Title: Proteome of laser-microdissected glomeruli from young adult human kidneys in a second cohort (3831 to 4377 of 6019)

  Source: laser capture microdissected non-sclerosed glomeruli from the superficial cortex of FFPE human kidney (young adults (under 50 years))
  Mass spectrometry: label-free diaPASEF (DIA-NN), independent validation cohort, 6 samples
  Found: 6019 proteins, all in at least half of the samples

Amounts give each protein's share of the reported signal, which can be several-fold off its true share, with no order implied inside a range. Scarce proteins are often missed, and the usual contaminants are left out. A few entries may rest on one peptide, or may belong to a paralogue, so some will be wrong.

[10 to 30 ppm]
gene,protein_name
AARS2,"Alanine--tRNA ligase, mitochondrial"
AARSD1,Alanyl-tRNA editing protein Aarsd1
ABCB1,ATP-dependent translocase ABCB1
ABCC1,Multidrug resistance-associated protein 1
ABCD1,ATP-binding cassette sub-family D member 1
ABCF2,ATP-binding cassette sub-family F member 2
ABHD11,sn-1-specific diacylglycerol lipase ABHD11
ABR,Active breakpoint cluster region-related protein
ACAD10,Acyl-CoA dehydrogenase family member 10
ACTR10,Actin-related protein 10
ADAM17,Disintegrin and metalloproteinase domain-containing protein 17
ADGRE5,Adhesion G protein-coupled receptor E5
ADGRG1,Adhesion G-protein coupled receptor G1
ADHFE1,"Hydroxyacid-oxoacid transhydrogenase, mitochondrial"
ADNP,Activity-dependent neuroprotector homeobox protein
AFAP1,Actin filament-associated protein 1
AFMID,Kynurenine formamidase
AGA,N(4)-(beta-N-acetylglucosaminyl)-L-asparaginase
AGFG2,Arf-GAP domain and FG repeat-containing protein 2
AKAP17A,A-kinase anchor protein 17A
AKAP9,A-kinase anchor protein 9
AKT1S1,Proline-rich AKT1 substrate 1
ALDH18A1,Delta-1-pyrroline-5-carboxylate synthase
ALG1,Chitobiosyldiphosphodolichol beta-mannosyltransferase
ALG5,Dolichyl-phosphate beta-glucosyltransferase
AMIGO2,Amphoterin-induced protein 2
ANAPC4,Anaphase-promoting complex subunit 4
ANAPC7,Anaphase-promoting complex subunit 7
ANKRD13A,Ankyrin repeat domain-containing protein 13A
ANKRD44,Serine/threonine-protein phosphatase 6 regulatory ankyrin repeat subunit B
AP3S2,AP-3 complex subunit sigma-2
APOC2,Apolipoprotein C-II
ARAF,Serine/threonine-protein kinase A-Raf
ARB2A,Cotranscriptional regulator ARB2A
ARFGEF1,Brefeldin A-inhibited guanine nucleotide-exchange protein 1
ARHGAP26,Rho GTPase-activating protein 26
ARHGAP28,Rho GTPase-activating protein 28
ARHGAP31,Rho GTPase-activating protein 31
ARHGAP35,Rho GTPase-activating protein 35
ARHGAP5,Rho GTPase-activating protein 5
ARHGEF10,Rho guanine nucleotide exchange factor 10
ARHGEF5,Rho guanine nucleotide exchange factor 5
ARL6IP1,ADP-ribosylation factor-like protein 6-interacting protein 1
ARL8A,ADP-ribosylation factor-like protein 8A
ARSB,Arylsulfatase B
ASCC2,Activating signal cointegrator 1 complex subunit 2
ASRGL1,Isoaspartyl peptidase/L-asparaginase
ATG16L1,Autophagy-related protein 16-1
ATG5,Autophagy protein 5
ATP2C1,Calcium-transporting ATPase type 2C member 1
ATPAF2,ATP synthase mitochondrial F1 complex assembly factor 2
BAG5,BAG family molecular chaperone regulator 5
BAK1,Bcl-2 homologous antagonist/killer
BBS1,BBSome complex member BBS1
BCAP31,B-cell receptor-associated protein 31
BCAS3,BCAS3 microtubule associated cell migration factor
BCKDK,Branched-chain alpha-ketoacid dehydrogenase kinase
BCL2L1,Bcl-2-like protein 1
BET1L,BET1-like protein
BICD2,Protein bicaudal D homolog 2
BIRC6,Dual E2 ubiquitin-conjugating enzyme/E3 ubiquitin-protein ligase BIRC6
BLOC1S3,Biogenesis of lysosome-related organelles complex 1 subunit 3
BPI,Bactericidal permeability-increasing protein
BRIX1,Ribosome biogenesis protein BRX1 homolog
BTF3L4,Transcription factor BTF3 homolog 4
BZW2,eIF5-mimic protein 1
C1QA,Complement C1q subcomponent subunit A
C4BPB,C4b-binding protein beta chain
C8orf82,UPF0598 protein C8orf82
CA12,Carbonic anhydrase 12
CA4,Carbonic anhydrase 4
CABLES1,CDK5 and ABL1 enzyme substrate 1
CAMK1,Calcium/calmodulin-dependent protein kinase type 1
CAMK2G,Calcium/calmodulin-dependent protein kinase type II subunit gamma
CAMP,Cathelicidin antimicrobial peptide
CBL,E3 ubiquitin-protein ligase CBL
CBLB,E3 ubiquitin-protein ligase CBL-B
CCDC102A,Coiled-coil domain-containing protein 102A
CCDC90B,"Coiled-coil domain-containing protein 90B, mitochondrial"
CCDC9B,Coiled-coil domain-containing protein 9B
CD58,Lymphocyte function-associated antigen 3
CD99L2,CD99 antigen-like protein 2
CDC23,Cell division cycle protein 23 homolog
CDC40,Pre-mRNA-processing factor 17
CDK2,Cyclin-dependent kinase 2
CEP135,Centrosomal protein of 135 kDa
CERT1,Ceramide transfer protein
CFAP54,Cilia- and flagella-associated protein 54
CGGBP1,CGG triplet repeat-binding protein 1
CHLSN,Protein cholesin
CHMP3,Charged multivesicular body protein 3
CHPT1,Cholinephosphotransferase 1
CIAO3,Cytosolic iron-sulfur assembly component 3
CIAPIN1,Anamorsin
CLIP2,CAP-Gly domain-containing linker protein 2
CMIP,C-Maf-inducing protein
CMTR1,Cap-specific mRNA (nucleoside-2'-O-)-methyltransferase 1
CNOT3,CCR4-NOT transcription complex subunit 3
CNTN1,Contactin-1
COBLL1,Cordon-bleu protein-like 1
COG4,Conserved oligomeric Golgi complex subunit 4
COQ5,"2-methoxy-6-polyprenyl-1,4-benzoquinol methylase, mitochondrial"
CRBN,Protein cereblon
CRELD1,Protein disulfide isomerase CRELD1
CRTAC1,Cartilage acidic protein 1
CRYZL1,Quinone oxidoreductase-like protein 1
CSNK1E,Casein kinase I isoform epsilon
CST4,Cystatin-S
CSTF3,Cleavage stimulation factor subunit 3
CTR9,RNA polymerase-associated protein CTR9 homolog
CTSL,Procathepsin L
CTSS,Cathepsin S
CTTNBP2,Cortactin-binding protein 2
CUL1,Cullin-1
CUL4A,Cullin-4A
CYGB,Cytoglobin
CYLD,Ubiquitin carboxyl-terminal hydrolase CYLD
CYP20A1,Cytochrome P450 20A1
DCAF11,DDB1- and CUL4-associated factor 11
DCAF5,DDB1- and CUL4-associated factor 5
DDHD2,Triacylglycerol hydrolase DDHD2
DDX24,ATP-dependent RNA helicase DDX24
DDX39A,ATP-dependent RNA helicase DDX39A
DDX56,Probable ATP-dependent RNA helicase DDX56
DGKA,Diacylglycerol kinase alpha
DGUOK,"Deoxyguanosine kinase, mitochondrial"
DHRS1,Dehydrogenase/reductase SDR family member 1
DHX16,Pre-mRNA-splicing factor ATP-dependent RNA helicase DHX16
DIAPH2,Protein diaphanous homolog 2
DLGAP4,Disks large-associated protein 4
DMAC2L,"ATP synthase subunit s, mitochondrial"
DNAJB4,DnaJ homolog subfamily B member 4
DNAJB6,DnaJ homolog subfamily B member 6
DNAJC11,DnaJ homolog subfamily C member 11
DNASE2,Deoxyribonuclease-2-alpha
DNM3,Dynamin-3
DPF2,Zinc finger protein ubi-d4
DSG2,Desmoglein-2
DVL1,Segment polarity protein dishevelled homolog DVL-1
DYNLT3,Dynein light chain Tctex-type 3
EBP,"3-beta-hydroxysteroid-Delta(8),Delta(7)-isomerase"
ECI2,Enoyl-CoA delta isomerase 2
EGLN1,Egl nine homolog 1
EHBP1L1,EH domain-binding protein 1-like protein 1
EIF2B2,Translation initiation factor eIF2B subunit beta
EIF3M,Eukaryotic translation initiation factor 3 subunit M
ELAC2,Zinc phosphodiesterase ELAC protein 2
ELMO1,Engulfment and cell motility protein 1
ELMOD2,ELMO domain-containing protein 2
ELP1,Elongator complex protein 1
ELP5,Elongator complex protein 5
EMC4,ER membrane protein complex subunit 4
ENPP4,Bis(5'-adenosyl)-triphosphatase ENPP4
ENSA,Alpha-endosulfine
ENTPD1,Ectonucleoside triphosphate diphosphohydrolase 1
EPHB4,Ephrin type-B receptor 4
ERI3,ERI1 exoribonuclease 3
ERLEC1,Endoplasmic reticulum lectin 1
ERLIN1,Erlin-1
EXOG,"Nuclease EXOG, mitochondrial"
EXOSC6,Exosome complex component MTR3
EXPH5,Exophilin-5
FAM120C,Constitutive coactivator of PPAR-gamma-like protein 2
FAM8A1,Protein FAM8A1
FBXO38,F-box only protein 38
FBXW9,F-box/WD repeat-containing protein 9
FETUB,Fetuin-B
FKBP11,Peptidyl-prolyl cis-trans isomerase FKBP11
FKBP7,Peptidyl-prolyl cis-trans isomerase FKBP7
FNDC3B,Fibronectin type III domain-containing protein 3B
FOLH1,Glutamate carboxypeptidase 2
FOXRED1,FAD-dependent oxidoreductase domain-containing protein 1
FRMPD1,FERM and PDZ domain-containing protein 1
FYTTD1,UAP56-interacting factor
GABPA,GA-binding protein alpha chain
GALC,Galactocerebrosidase
GALNT2,Polypeptide N-acetylgalactosaminyltransferase 2
GAMT,Guanidinoacetate N-methyltransferase
GBP2,Guanylate-binding protein 2
GDE1,Glycerophosphodiester phosphodiesterase 1
GGA1,ADP-ribosylation factor-binding protein GGA1
GGCX,Vitamin K-dependent gamma-carboxylase
GGT7,Glutathione hydrolase 7
GID8,Glucose-induced degradation protein 8 homolog
GJA4,Gap junction alpha-4 protein
GNG11,Guanine nucleotide-binding protein G(I)/G(S)/G(O) subunit gamma-11
GNL3,Guanine nucleotide-binding protein-like 3
GOLGA5,Golgin subfamily A member 5
GOLM2,Protein GOLM2
GPC6,Glypican-6
GPN1,GPN-loop GTPase 1
GPRC5C,G-protein coupled receptor family C group 5 member C
GRB10,Growth factor receptor-bound protein 10
GRN,Progranulin
GTF2B,Transcription initiation factor IIB
GTF3C1,General transcription factor 3C polypeptide 1
GTF3C2,General transcription factor 3C polypeptide 2
GTF3C3,General transcription factor 3C polypeptide 3
GUCY1A2,Guanylate cyclase soluble subunit alpha-2
HABP2,Factor VII-activating protease
HACE1,E3 ubiquitin-protein ligase HACE1
HAO2,2-Hydroxyacid oxidase 2
HAX1,HCLS1-associated protein X-1
HCCS,Holocytochrome c-type synthase
HDDC3,"Guanosine-3',5'-bis(diphosphate) 3'-pyrophosphohydrolase MESH1"
HECW2,E3 ubiquitin-protein ligase HECW2
HID1,Protein HID1
HIKESHI,Protein Hikeshi
HINT3,Adenosine 5'-monophosphoramidase HINT3
HM13,Signal peptide peptidase
HMGB3,High mobility group protein B3
HMGCS2,"Hydroxymethylglutaryl-CoA synthase, mitochondrial"
HMOX1,Heme oxygenase 1
HPS6,BLOC-2 complex member HPS6
HSDL1,Inactive hydroxysteroid dehydrogenase-like protein 1
HSPA6,Heat shock 70 kDa protein 6
HTATIP2,Protein HTATIP2
IFT74,Intraflagellar transport protein 74 homolog
IGHV3-64D,Immunoglobulin heavy variable 3-64D
IGHV3-9,Immunoglobulin heavy variable 3-9
IGHV4-61,Immunoglobulin heavy variable 4-61
IGLV2-11,Immunoglobulin lambda variable 2-11
IKBKG,NF-kappa-B essential modulator
ILKAP,Integrin-linked kinase-associated serine/threonine phosphatase 2C
IMPACT,Protein IMPACT
INPP5K,Inositol polyphosphate 5-phosphatase K
INSR,Insulin receptor
IPO4,Importin-4
IRF2BP1,Interferon regulatory factor 2-binding protein 1
IRF2BP2,Interferon regulatory factor 2-binding protein 2
IRF9,Interferon regulatory factor 9
ISLR,Immunoglobulin superfamily containing leucine-rich repeat protein
ISY1,Pre-mRNA-splicing factor ISY1 homolog
ITGB8,Integrin beta-8
ITPRID2,Protein ITPRID2
ITPRIP,"Inositol 1,4,5-trisphosphate receptor-interacting protein"
JAM3,Junctional adhesion molecule C
KDR,Vascular endothelial growth factor receptor 2
KIAA1191,Putative monooxygenase p33MONOX
KIF13A,Kinesin-like protein KIF13A
KIF1B,Kinesin-like protein KIF1B
KLF13,Krueppel-like factor 13
KXD1,KxDL motif-containing protein 1
L2HGDH,"L-2-hydroxyglutarate dehydrogenase, mitochondrial"
L3HYPDH,Trans-3-hydroxy-L-proline dehydratase
LAMA3,Laminin subunit alpha-3
LARP7,La-related protein 7
LDLRAP1,Low density lipoprotein receptor adapter protein 1
LIG4,DNA ligase 4
LMBRD1,Lysosomal cobalamin transport escort protein LMBD1
LRRC1,Leucine-rich repeat-containing protein 1
LRRC8A,Volume-regulated anion channel subunit LRRC8A
LSG1,Large subunit GTPase 1 homolog
LSS,Lanosterol synthase
LYN,Tyrosine-protein kinase Lyn
LYRM7,Complex III assembly factor LYRM7
MAD1L1,Mitotic spindle assembly checkpoint protein MAD1
MAP4K4,Mitogen-activated protein kinase kinase kinase kinase 4
MB21D2,Nucleotidyltransferase MB21D2
MBD2,Methyl-CpG-binding domain protein 2
MCC,Colorectal mutant cancer protein
MECR,"Enoyl-[acyl-carrier-protein] reductase, mitochondrial"
MEN1,Menin
MEPCE,7SK snRNA methylphosphate capping enzyme
METTL16,RNA N(6)-adenosine-methyltransferase METTL16
METTL3,N(6)-adenosine-methyltransferase catalytic subunit METTL3
MFN1,Mitofusin-1
MFN2,Mitofusin-2
MGAT5,"Alpha-1,6-mannosylglycoprotein 6-beta-N-acetylglucosaminyltransferase A"
MGMT,Methylated-DNA--protein-cysteine methyltransferase
MIA2,Melanoma inhibitory activity protein 2
MINDY1,Ubiquitin carboxyl-terminal hydrolase MINDY-1
MIOS,GATOR2 complex protein MIOS
MIX23,Protein MIX23
MMAA,"Methylmalonic aciduria type A protein, mitochondrial"
MMP2,72 kDa type IV collagenase
MMP8,Neutrophil collagenase
MOB2,MOB kinase activator 2
MPI,Mannose-6-phosphate isomerase
MPP1,55 kDa erythrocyte membrane protein
MRPL1,Large ribosomal subunit protein uL1m
MRPL38,Large ribosomal subunit protein mL38
MRPL4,Large ribosomal subunit protein uL4m
MRPL41,Large ribosomal subunit protein mL41
MRPL50,Large ribosomal subunit protein mL50
MRPL9,Large ribosomal subunit protein bL9m
MRPS24,Small ribosomal subunit protein uS3m
MRPS33,Small ribosomal subunit protein mS33
MSH2,DNA mismatch repair protein Msh2
MSL1,Male-specific lethal 1 homolog
MT-ND1,NADH-ubiquinone oxidoreductase chain 1
MTMR1,Phosphatidylinositol-3-phosphate phosphatase MTMR1
MTR,Methionine synthase
NAA10,N-alpha-acetyltransferase 10
NAA25,"N-alpha-acetyltransferase 25, NatB auxiliary subunit"
NAA35,"N-alpha-acetyltransferase 35, NatC auxiliary subunit"
NACC1,Nucleus accumbens-associated protein 1
NAT1,Arylamine N-acetyltransferase 1
NAT10,RNA cytidine acetyltransferase
NBEAL1,Neurobeachin-like protein 1
NCALD,Neurocalcin-delta
NDE1,Nuclear distribution protein nudE homolog 1
NDUFAF4,NADH dehydrogenase [ubiquinone] 1 alpha subcomplex assembly factor 4
NDUFAF5,"Arginine-hydroxylase NDUFAF5, mitochondrial"
NDUFB7,NADH dehydrogenase [ubiquinone] 1 beta subcomplex subunit 7
NELFB,Negative elongation factor B
NFIA,Nuclear factor 1 A-type
NFYC,Nuclear transcription factor Y subunit gamma
NGFR,Tumor necrosis factor receptor superfamily member 16
NIBAN1,Protein Niban 1
NIPBL,Nipped-B-like protein
NME7,Nucleoside diphosphate kinase homolog 7
NOVA2,RNA-binding protein Nova-2
NPL,N-acetylneuraminate lyase
NPTN,Neuroplastin
NR3C1,Glucocorticoid receptor
NRBP2,Nuclear receptor-binding protein 2
NSMCE3,Non-structural maintenance of chromosomes element 3 homolog
NT5DC1,5'-nucleotidase domain-containing protein 1
NUCB2,Nucleobindin-2
NUFIP2,FMR1-interacting protein NUFIP2
NUP160,Nuclear pore complex protein Nup160
NUP35,Nucleoporin NUP35
NUP58,Nucleoporin p58/p45
NUP98,Nuclear pore complex protein Nup98-Nup96
OAS1,2'-5'-oligoadenylate synthase 1
ODF2,Outer dense fiber protein 2
OGT,UDP-N-acetylglucosamine--peptide N-acetylglucosaminyltransferase 110 kDa subunit
OSBPL8,Oxysterol-binding protein-related protein 8
OSTC,Oligosaccharyltransferase complex subunit OSTC
OXA1L,Mitochondrial inner membrane protein OXA1L
PAPOLA,Poly(A) polymerase alpha
PARP9,Protein mono-ADP-ribosyltransferase PARP9
PCIF1,mRNA (2'-O-methyladenosine-N(6)-)-methyltransferase
PCM1,Pericentriolar material 1 protein
PDCD11,Protein RRP5 homolog
PDE2A,"cGMP-dependent 3',5'-cyclic phosphodiesterase"
PDLIM3,PDZ and LIM domain protein 3
PEAK1,Inactive tyrosine-protein kinase PEAK1
PECR,Peroxisomal trans-2-enoyl-CoA reductase
PELP1,"Proline-, glutamic acid- and leucine-rich protein 1"
PEX11B,Peroxisomal membrane protein 11B
PGLYRP1,Peptidoglycan recognition protein 1
PGP,Glycerol-3-phosphate phosphatase
PHF1,PHD finger protein 1
PHPT1,14 kDa phosphohistidine phosphatase
PI4KB,Phosphatidylinositol 4-kinase beta
PICK1,PRKCA-binding protein
PIGK,GPI-anchor transamidase
PIGS,GPI-anchor transamidase component PIGS
PIK3IP1,Phosphoinositide-3-kinase-interacting protein 1
PIK3R1,Phosphatidylinositol 3-kinase regulatory subunit alpha
PIK3R4,Phosphoinositide 3-kinase regulatory subunit 4
PLBD2,Putative phospholipase B-like 2
PLCE1,"1-phosphatidylinositol 4,5-bisphosphate phosphodiesterase epsilon-1"
PLD2,Phospholipase D2
PLEKHA6,Pleckstrin homology domain-containing family A member 6
PLEKHG1,Pleckstrin homology domain-containing family G member 1
PLSCR3,Phospholipid scramblase 3
PLSCR4,Phospholipid scramblase 4
PLXNB1,Plexin-B1
PNKP,Bifunctional polynucleotide phosphatase/kinase
POLDIP2,Polymerase delta-interacting protein 2
POLR2H,"DNA-directed RNA polymerases I, II, and III subunit RPABC3"
PPIL4,Peptidyl-prolyl cis-trans isomerase-like 4
PPIP5K2,Inositol hexakisphosphate and diphosphoinositol-pentakisphosphate kinase 2
PPM1H,Protein phosphatase 1H
PPP1R14B,Protein phosphatase 1 regulatory subunit 14B
PPP3CB,Serine/threonine-protein phosphatase 2B catalytic subunit beta isoform
PRCC,Proline-rich protein PRCC
PRKAB2,5'-AMP-activated protein kinase subunit beta-2
PROCR,Endothelial protein C receptor
PRPF38A,Pre-mRNA-splicing factor 38A
PRUNE1,Exopolyphosphatase PRUNE1
PSMD10,26S proteasome non-ATPase regulatory subunit 10
PTDSS1,Phosphatidylserine synthase 1
PTPN6,Tyrosine-protein phosphatase non-receptor type 6
PTPRF,Receptor-type tyrosine-protein phosphatase F
PUM1,Pumilio homolog 1
PYCR3,Pyrroline-5-carboxylate reductase 3
RAB11FIP5,Rab11 family-interacting protein 5
RAB2B,Ras-related protein Rab-2B
RAB9A,Ras-related protein Rab-9A
RABGEF1,Rab5 GDP/GTP exchange factor
RANBP10,Ran-binding protein 10
RANBP3,Ran-binding protein 3
RAPGEF4,Rap guanine nucleotide exchange factor 4
RASA4B,Ras GTPase-activating protein 4B
RBM12B,RNA-binding protein 12B
RBM15,RNA-binding protein 15
RBM26,RNA-binding protein 26
RBM47,RNA-binding protein 47
RBM5,RNA-binding protein 5
RBMS2,"RNA-binding motif, single-stranded-interacting protein 2"
RCN3,Reticulocalbin-3
REPS2,RalBP1-associated Eps domain-containing protein 2
RFC3,Replication factor C subunit 3
RFLNB,Refilin-B
RIPK2,Receptor-interacting serine/threonine-protein kinase 2
RNASE1,Ribonuclease pancreatic
RNF14,E3 ubiquitin-protein ligase RNF14
RNF214,RING finger protein 214
ROBO1,Roundabout homolog 1
ROGDI,Protein rogdi homolog
RTN4IP1,"NAD(P)H oxidoreductase RTN4IP1, mitochondrial"
RUFY2,RUN and FYVE domain-containing protein 2
RUFY3,Protein RUFY3
S100P,Protein S100-P
SCAF4,SR-related and CTD-associated factor 4
SCGB1D2,Secretoglobin family 1D member 2
SCIN,Scinderin
SCPEP1,Retinoid-inducible serine carboxypeptidase
SEC23B,Protein transport protein Sec23B
SEC24D,Protein transport protein Sec24D
SEC61A1,Protein transport protein Sec61 subunit alpha isoform 1
SEC62,Translocation protein SEC62
SEH1L,Nucleoporin SEH1
SELENOS,Selenoprotein S
SEMA3B,Semaphorin-3B
SERPINA6,Corticosteroid-binding globulin
SETD3,Actin-histidine N-methyltransferase
SF3B5,Splicing factor 3B subunit 5
SF3B6,Splicing factor 3B subunit 6
SFT2D3,Vesicle transport protein SFT2C
SFXN5,Sideroflexin-5
SGSH,N-sulphoglucosamine sulphohydrolase
SGTA,Small glutamine-rich tetratricopeptide repeat-containing protein alpha
SIK3,Serine/threonine-protein kinase SIK3
SLC12A1,Solute carrier family 12 member 1
SLC12A2,Solute carrier family 12 member 2
SLC25A6,ADP/ATP translocase 3
SLC27A1,Long-chain fatty acid transport protein 1
SLC29A1,Equilibrative nucleoside transporter 1
SLC39A11,Zinc transporter ZIP11
SLC45A1,Proton-associated sugar transporter A
SLC4A2,Anion exchange protein 2
SLC9A6,Sodium/hydrogen exchanger 6
SMAD1,Mothers against decapentaplegic homolog 1
SMAD4,Mothers against decapentaplegic homolog 4
SMARCA4,SWI/SNF-related matrix-associated actin-dependent regulator of chromatin subfamily A member 4
SMARCB1,SWI/SNF-related matrix-associated actin-dependent regulator of chromatin subfamily B member 1
SMS,Spermine synthase
SMYD3,Histone-lysine N-methyltransferase SMYD3
SMYD5,Protein-lysine N-trimethyltransferase SMYD5
SNRPA,U1 small nuclear ribonucleoprotein A
SNX8,Sorting nexin-8
SOS1,Son of sevenless homolog 1
SOWAHC,Ankyrin repeat domain-containing protein SOWAHC
SPATA13,Spermatogenesis-associated protein 13
SPATS2L,SPATS2-like protein
SPCS3,Signal peptidase complex subunit 3
SPG11,Spatacsin
SPIN1,Spindlin-1
SPON1,Spondin-1
SPTLC1,Serine palmitoyltransferase 1
SRBD1,S1 RNA-binding domain-containing protein 1
SRPK2,SRSF protein kinase 2
SSU72,RNA polymerase II subunit A C-terminal domain phosphatase SSU72
ST3GAL6,"Type 2 lactosamine alpha-2,3-sialyltransferase"
ST6GALNAC3,"Alpha-N-acetylgalactosaminide alpha-2,6-sialyltransferase 3"
STAMBP,STAM-binding protein
STK38,Serine/threonine-protein kinase 38
STRIP1,Striatin-interacting protein 1
STRN3,Striatin-3
STS,Steryl-sulfatase
STX10,Syntaxin-10
STX17,Syntaxin-17
STX2,Syntaxin-2
STX3,Syntaxin-3
STX6,Syntaxin-6
SUGCT,Succinyl-CoA:glutarate CoA-transferase
SUPT5H,Transcription elongation factor SPT5
SURF1,Surfeit locus protein 1
SYN1,Synapsin-1
SYNDIG1L,Synapse differentiation-inducing gene protein 1-like
TAF7,Transcription initiation factor TFIID subunit 7
TAF9,Transcription initiation factor TFIID subunit 9
TBC1D31,TBC1 domain family member 31
TBK1,Serine/threonine-protein kinase TBK1
TBL3,Transducin beta-like protein 3
TCAF1,TRPM8 channel-associated factor 1
TDRD10,Tudor domain-containing protein 10
TDRP,Testis development-related protein
TEX264,Testis-expressed protein 264
TFCP2,Alpha-globin transcription factor CP2
THYN1,Thymocyte nuclear protein 1
TIMM10B,Mitochondrial import inner membrane translocase subunit Tim10 B
TMA7,Translation machinery-associated protein 7
TMCO1,Calcium load-activated calcium channel
TMED8,Protein TMED8
TMEM214,Transmembrane protein 214
TMEM26,Transmembrane protein 26
TMF1,TATA element modulatory factor
TNPO2,Transportin-2
TPCN1,Two pore channel protein 1
TPK1,Thiamine pyrophosphokinase 1
TPRN,Taperin
TRAF3,TNF receptor-associated factor 3
TRAFD1,TRAF-type zinc finger domain-containing protein 1
TRAPPC1,Trafficking protein particle complex subunit 1
TRAPPC11,Trafficking protein particle complex subunit 11
TRIM32,E3 ubiquitin-protein ligase TRIM32
TRMT112,Multifunctional methyltransferase subunit TRM112-like protein
TTC39B,Tetratricopeptide repeat protein 39B
TUBGCP6,Gamma-tubulin complex component 6
TXNIP,Thioredoxin-interacting protein
UBE2O,(E3-independent) E2 ubiquitin-conjugating enzyme
UBE2R2,Ubiquitin-conjugating enzyme E2 R2
UBLCP1,Ubiquitin-like domain-containing CTD phosphatase 1
UBQLN4,Ubiquilin-4
UBR3,E3 ubiquitin-protein ligase UBR3
UEVLD,Ubiquitin-conjugating enzyme E2 variant 3
UFSP2,Ufm1-specific protease 2
UNC13B,Protein unc-13 homolog B
UNC13D,Protein unc-13 homolog D
USE1,Vesicle transport protein USE1
USP19,Ubiquitin carboxyl-terminal hydrolase 19
USP6NL,USP6 N-terminal-like protein
VAT1L,Synaptic vesicle membrane protein VAT-1 homolog-like
VCAM1,Vascular cell adhesion protein 1
VMAC,Vimentin-type intermediate filament-associated coiled-coil protein
VPS53,Vacuolar protein sorting-associated protein 53 homolog
WASH6P,WAS protein family homolog 6
WBP11,WW domain-binding protein 11
WDFY3,WD repeat and FYVE domain-containing protein 3
WDR26,WD repeat-containing protein 26
WDR33,pre-mRNA 3' end processing protein WDR33
WDR5,WD repeat-containing protein 5
WDR7,WD repeat-containing protein 7
WDR82,WD repeat-containing protein 82
WRNIP1,ATPase WRNIP1
WT1,Wilms tumor protein
WTAP,Pre-mRNA-splicing regulator WTAP
WTIP,Wilms tumor protein 1-interacting protein
XIAP,E3 ubiquitin-protein ligase XIAP
XPC,DNA repair protein complementing XP-C cells
XPNPEP3,Xaa-Pro aminopeptidase 3
XYLB,Xylulose kinase
YIPF4,Protein YIPF4
YY1,Transcriptional repressor protein YY1
ZBTB20,Zinc finger and BTB domain-containing protein 20
ZC3H4,Zinc finger CCCH domain-containing protein 4
ZCCHC8,Zinc finger CCHC domain-containing protein 8
ZMPSTE24,CAAX prenyl protease 1 homolog
ZNF22,Zinc finger protein 22
ZNF598,E3 ubiquitin-protein ligase ZNF598
ZNF638,Zinc finger protein 638